Title: CCL24, C-C motif chemokine 24, Homo sapiens

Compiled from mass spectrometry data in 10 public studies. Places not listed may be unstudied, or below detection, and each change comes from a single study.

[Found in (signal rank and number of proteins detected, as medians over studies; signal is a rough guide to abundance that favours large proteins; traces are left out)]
* microglia — no. 490 of 7200 (1 study)
* transplanted colon organoids — no. 930 of 4700 (1 study)
* colorectal adenoma — no. 1400 of 5200 (2 studies)
* colon organoids — no. 3400 of 7500 (1 study)
* colon goblet cells — no. 3300 of 6800 (1 study)
* colorectal tumor — no. 4600 of 10000 (1 study)

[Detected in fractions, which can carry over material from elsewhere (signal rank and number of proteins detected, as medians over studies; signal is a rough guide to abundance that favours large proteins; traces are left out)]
* colorectal cancer organoids, culture medium — no. 72 of 3700 (1 study)
* LS1034 cells, culture medium — no. 1200 of 5700 (1 study)

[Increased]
* newly synthesized secreted proteins in culture medium of patient-derived colon organoids; microsatellite stable colorectal cancer vs healthy colon: 23× (n=3)
* serum-free conditioned medium of human HTB94 chondrosarcoma cells; ADAM15 siRNA knockdown vs non-targeting control siRNA: 2.6× (n=3)
* laser-microdissected cells from formalin-fixed prostate tissue of a patient with signet ring cell carcinoma; signet ring carcinoma cells vs non-cancerous epithelial cells: quantified only in signet ring cells (n=3)